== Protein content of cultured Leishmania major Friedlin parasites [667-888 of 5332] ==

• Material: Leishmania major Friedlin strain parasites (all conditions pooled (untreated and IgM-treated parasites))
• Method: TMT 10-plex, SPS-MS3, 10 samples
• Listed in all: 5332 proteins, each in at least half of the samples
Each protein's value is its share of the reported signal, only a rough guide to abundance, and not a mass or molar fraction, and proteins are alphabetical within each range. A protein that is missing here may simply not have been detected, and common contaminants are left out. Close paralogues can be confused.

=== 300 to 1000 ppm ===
symbol	name
LmjF.02.0670	mitochondrial carrier protein, putative
LmjF.03.0040	2-aminoethylphosphonate:pyruvateaminotransferas e-like protein
LmjF.03.0970	MORN repeat, putative
LmjF.04.0030	cAMP-specific phosphodiesterase, putative
LmjF.04.1030	COPI associated protein, putative
LmjF.04.1170	Double RNA binding domain protein 3
LmjF.05.0040	paraflagellar rod component par4, putative
LmjF.05.0280	protein tyrosine phosphatase, putative
LmjF.05.0830	methylthioadenosine phosphorylase, putative
LmjF.06.0030	WD domain, G-beta repeat, putative
LmjF.06.0730	serine-threonine dehydratase, putative
LmjF.07.0900	CAMK/CAMKL family protein kinase, putative
LmjF.08.0410	WD domain, G-beta repeat, putative
LmjF.08.1190	intraflagellar transport protein 122B, putative
LmjF.09.0210	Domain of unknown function (DUF4586), putative
LmjF.09.0840	Uncharacterised protein family (UPF0160), putative
LmjF.10.0130	hypothetical protein, conserved
LmjF.10.0200	Mitogen-activated protein kinase 10, putative
LmjF.10.0780	WD domain, G-beta repeat, putative
LmjF.10.0890	FKBP-type peptidyl-prolyl cis-trans isomerase, putative
LmjF.10.1240	Protein of unknown function (DUF1861), putative
LmjF.11.0480	mRNA cap guanine-N7 methyltransferase, putative
LmjF.11.0810	hypothetical protein, conserved
LmjF.11.1050	protein transport protein SEC61 subunit alpha, putative
LmjF.11.1100	Lanosterol 14-alpha demethylase
LmjF.13.0460	hypothetical protein, conserved
LmjF.13.0520	Protein of unknown function (DUF1014), putative
LmjF.13.1060	NADH-cytochrome b5 reductase, putative
LmjF.14.0310	proteasome alpha 3 subunit, putative
LmjF.14.0570	WD domain, G-beta repeat, putative
LmjF.14.1320	serine hydroxymethyltranferase (SHMT-S)
LmjF.14.1430	hypothetical protein, conserved
LmjF.15.0170	protein phosphatase 2C, putative
LmjF.15.1290	mitochondrial DNA topoisomerase II
LmjF.15.1450	proliferative cell nuclear antigen (PCNA), putative
LmjF.16.1610	prohibitin
LmjF.17.0250	cystathionine beta-synthase
LmjF.17.1110	kinesin, putative
LmjF.18.0010	kinetoplast polyadenylation/uridylation factor 1
LmjF.18.0210	Activator of Hsp90 ATPase, N-terminal/Activator of Hsp90 ATPase homolog 1-like protein, putative
LmjF.18.0270	glycogen synthase kinase 3, putative
LmjF.18.0890	rab7 GTP binding protein, putative
LmjF.18.0940	Nrap protein, putative
LmjF.18.0990	UDP-glucose pyrophosphorylase
LmjF.18.1080	cAMP-dependent protein kinase catalytic subunit 3
LmjF.19.0020	hypothetical protein, conserved
LmjF.19.0140	Associated kinase of Tb14-3-3, putative
LmjF.19.0260	C-terminal motor kinesin, putative
LmjF.19.0300	RNA binding protein, putative
LmjF.19.0680	Flagellum attachment zone protein 7
LmjF.19.1060	hypothetical protein, conserved
LmjF.19.1120	proteasome regulatory non-ATP-ase subunit 9, putative
LmjF.19.1160	hypothetical protein, conserved
LmjF.20.0660	serine/threonine protein phosphatase 2A regulatory subunit, putative
LmjF.20.1620	CHORD, putative
LmjF.21.0710	ATP-binding cassette protein subfamily E, member 1, putative
LmjF.21.0750	Nucleolar protein 91, putative
LmjF.21.1566	Microtubule-binding protein MIP-T3, putative
LmjF.21.1700	proteasome alpha 2 subunit, putative
LmjF.21.1710	cytochrome c oxidase subunit VI, putative
LmjF.22.1370	intraflagellar transport protein-like protein
LmjF.23.0020	hypothetical protein, conserved
LmjF.23.0220	ATP-binding cassette protein subfamily C, member 2, putative
LmjF.23.0547	hypothetical protein, conserved
LmjF.23.0760	mitochondrial RNA binding protein, putative
LmjF.23.0950	cytosolic leucyl aminopeptidase
LmjF.23.1165	coronin, putative
LmjF.23.1410	succinate dehydrogenase and fumarate reductase iron-sulfur protein, putative
LmjF.23.1680	Inositol hexakisphosphate, putative
LmjF.24.0420	ubiquitin carboxyl-terminal hydrolase, putative
LmjF.24.1570	RNA recognition motif. (a.k.a. RRM, RBD, or RNP domain)/RNA recognition motif (a.k.a. RRM, RBD, or RNP domain), putative
LmjF.25.1610	Eukaryotic translation initiation factor 3 subunit F
LmjF.26.0640	10 kDa heat shock protein, putative
LmjF.27.0040	metallo- peptidase, Clan M- Family M48
LmjF.27.0650	hypothetical protein, conserved
LmjF.27.1950	hypothetical protein, conserved
LmjF.27.2050	ribonucleoside-diphosphate reductase small chain, putative
LmjF.27.2300	transcription elongation regulator-like protein
LmjF.29.0220	protein transport protein Sec24A, putative
LmjF.29.0750	U3 small nucleolar ribonucleoprotein protein MPP10, putative
LmjF.29.0780	U-box domain protein, putative
LmjF.29.2160	rab-GDP dissociation inhibitor, putative
LmjF.29.2320	mitogen-activated protein kinase kinase 1
LmjF.29.2340	nucleosome assembly protein (NAP), putative
LmjF.29.2360	aspartyl aminopeptidase, putative
LmjF.29.2800	inosine-adenosine-guanosine-nucleosidehydrolase, putative
LmjF.30.0630	histidyl-tRNA synthetase, putative
LmjF.30.0810	AdoMet dependent proline di-methyltransferase, putative
LmjF.30.0970	p22 protein precursor, putative
LmjF.30.1040	succinate dehydrogenase subunit 7
LmjF.30.3190	3-hydroxy-3-methylglutaryl-CoA reductase
LmjF.30.3390	CAS/CSE/importin domain protein, putative
LmjF.30.3410	hypothetical protein, conserved
LmjF.30.3450	hypothetical protein, conserved
LmjF.30.3600	ATP synthase, epsilon chain, putative
LmjF.31.0160	DNA-directed RNA polymerase II subunit 2, putative
LmjF.31.0390	Calpain-like protein 2
LmjF.31.0540	glycosomal transporter (GAT1), putative
LmjF.31.1000	hypothetical protein, conserved
LmjF.31.2250	3,2-trans-enoyl-CoA isomerase, mitochondrial precursor, putative
LmjF.31.3110	Flagellum attachment zone protein 14
LmjF.32.0020	nuclear segregation protein, putative
LmjF.32.0250	hypothetical protein, conserved
LmjF.32.1200	proteasome regulatory non-ATP-ase subunit, putative
LmjF.32.1360	RNA capping enzyme, cytoplasmic
LmjF.32.1730	coatomer subunit epsilon
LmjF.32.1940	DnaJ homolog, putative
LmjF.32.3150	Flagellar Member 7
LmjF.32.3210	Miro-like protein, putative
LmjF.32.3260	glucosamine-6-phosphate isomerase, putative
LmjF.32.3780	kinetoplast-associated protein 3, putative
LmjF.33.1380	mitogen-activated protein kinase 11, putative
LmjF.33.1590	3-ketoacyl-CoA reductase, putative
LmjF.33.1630	cyclophilin 4, putative
LmjF.33.2800	hypothetical protein, conserved
LmjF.33.2810	transcription elongation factor-like protein
LmjF.33.3090	Holliday-junction resolvase-like of SPT6/SH2 domain containing protein, putative
LmjF.33.3250	hypothetical protein, conserved
LmjF.34.2510	protein phosphatase 2C-like protein
LmjF.34.2790	hypothetical protein, conserved
LmjF.34.3790	hypothetical protein, conserved
LmjF.34.4060	ubiquitin hydrolase, putative
LmjF.35.1460	hypothetical protein, conserved
LmjF.35.2050	60S ribosomal protein L32
LmjF.35.3020	phospholipase A1, putative
LmjF.35.3510	structural maintenance of chromosome (SMC) family protein, putative
LmjF.35.3700	Gim5A protein, putative
LmjF.35.3950	U5 snRNA-associated splicing factor
LmjF.35.4060	Regulatory subunit of type II PKA R-subunit, putative
LmjF.35.4860	Mitochondrial import receptor subunit ATOM40, putative
LmjF.35.4950	zinc finger protein family member, putative
LmjF.35.5340	Dynein heavy chain and region D6 of dynein motor/Ankyrin repeats (3 copies), putative
LmjF.36.1160	AmmeMemoRadiSam system protein B, putative
LmjF.36.1250	40S ribosomal protein S9, putative
LmjF.36.2550	hypothetical protein, conserved
LmjF.36.3330	hypothetical protein, conserved
LmjF.36.3460	NIPSNAP, putative
LmjF.36.3990	ATP-dependent protease subunit HslV, putative
LmjF.36.4330	predicted C2 domain protein
LmjF.36.4450	mitochondrial intermediate peptidase, putative
LmjF.36.6920	Ribosomal protein L1p/L10e family, putative

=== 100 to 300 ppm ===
gene name	protein
LmjF.01.0620	hypothetical protein, conserved
LmjF.04.0450	cysteine peptidase, Clan CA, family C2, putative
LmjF.04.0550	TPR repeat/Tetratricopeptide repeat, putative
LmjF.05.1020	hypothetical protein, conserved
LmjF.07.0430	3-hydroxyacyl-ACP dehydratase, putative
LmjF.07.0480	Dynein heavy chain, N-terminal region 2, putative
LmjF.08.0010	adaptor complex protein (AP) 3 delta subunit 1, putative
LmjF.08.0030	Qc-SNARE protein, putative
LmjF.08.0890	mitochondrial DNA polymerase beta
LmjF.09.0600	cyclin 1
LmjF.10.1110	PAB1-binding protein , putative
LmjF.10.1230	Protein of unknown function (DUF1861), putative
LmjF.13.1350	AAA domain/Dpy-30 motif containing protein, putative
LmjF.14.1060	dynein heavy chain, putative
LmjF.14.1370	tyrosyl-tRNA synthetase, putative
LmjF.15.1300	ubiquitin hydrolase, putative
LmjF.17.0340	hypothetical protein, conserved
LmjF.17.0890	META domain containing protein, putative
LmjF.17.0920	ATP-dependent RNA helicase, putative
LmjF.19.0240	hypothetical protein, conserved
LmjF.19.0340	hypothetical protein, conserved
LmjF.19.0650	hypothetical protein, conserved
LmjF.19.0700	kinesin, putative
LmjF.19.1005	4-coumarate:coa ligase-like protein
LmjF.19.1290	SPFH domain / Band 7 family, putative
LmjF.20.0690	hypothetical protein, conserved
LmjF.20.1110	hypothetical protein, conserved
LmjF.20.1570	amidohydrolase, putative
LmjF.21.0660	nucleotide-binding protein, putative
LmjF.21.1430	2-oxoisovalerate dehydrogenase alpha subunit, putative
LmjF.22.1410	centrin-4, putative
LmjF.24.0320	fumarate hydratase, putative
LmjF.24.0640	Kinesin-13 3, putative
LmjF.24.1780	fatty acid transporter protein-like protein
LmjF.25.1340	protein transport protein Sec24C, putative
LmjF.25.1710	pyruvate dehydrogenase E1 beta subunit, putative
LmjF.26.0010	brix domain containing-like protein
LmjF.26.0820	type II (glutathione peroxidase-like) tryparedoxin peroxidase
LmjF.26.1040	hypothetical protein, conserved
LmjF.26.1380	prefoldin-like protein
LmjF.26.1790	Nucleolar protein 287, putative
LmjF.26.2660	Nucleoporin NUP92
LmjF.27.1820	hypothetical protein, unknown function
LmjF.27.1970	small nuclear ribonucleoprotein protein, putative
LmjF.27.2020	D-lactate dehydrogenase-like protein
LmjF.28.0720	Sas10/Utp3/C1D family/Sas10 C-terminal domain containing protein, putative
LmjF.28.1820	Replication factor A protein 1
LmjF.30.0250	ubiquitin hydrolase, putative
LmjF.30.0560	hypothetical protein, conserved
LmjF.30.0580	AMP-binding enzyme, putative
LmjF.30.2850	hypothetical protein, conserved
LmjF.30.3640	Component of motile flagella protein 46
LmjF.31.0090	hypothetical protein, conserved
LmjF.31.1010	hypothetical protein, conserved
LmjF.31.1670	hypothetical protein, conserved
LmjF.31.1680	hypothetical protein, conserved
LmjF.31.2170	ARM-like helical domain-containing protein
LmjF.31.2650	acetoin dehydrogenase e3 component-like protein
LmjF.31.3150	hypothetical protein, conserved
LmjF.32.1370	G5-interacting protein, putative
LmjF.32.3400	hypothetical protein, conserved
LmjF.33.1620	hypothetical protein, conserved
LmjF.33.1690	DNA polymerase delta catalytic subunit, putative
LmjF.33.1750	macrophage migration inhibitory factor-like protein
LmjF.34.0190	Domain of unknown function (DUF1935), putative
LmjF.34.0230	intraflagellar transport protein 81, putative
LmjF.34.1170	hypothetical protein, conserved
LmjF.34.2580	ALBA-domain protein 3
LmjF.34.3360	D-Tyr-tRNA(Tyr) deacylase, putative
LmjF.34.4290	nucleolar protein family a, putative
LmjF.35.1210	Degradation arginine-rich protein for mis-folding, putative
LmjF.35.3620	iron-sulfur cluster assembly protein, putative
LmjF.35.4690	
LmjF.35.4720	lipoic acid containing carrier protein, putative
LmjF.35.4770	cyclophilin 40
LmjF.36.0080	leucine carboxyl methyltransferase, putative
LmjF.36.0320	proteasome subunit beta type-2, putative
LmjF.36.4040	hypothetical protein, conserved
LmjF.36.5180	aldehyde dehydrogenase, putative
LmjF.36.5845	kinetoplast-associated protein, putative
LmjF.36.6380	rib72 protein-like protein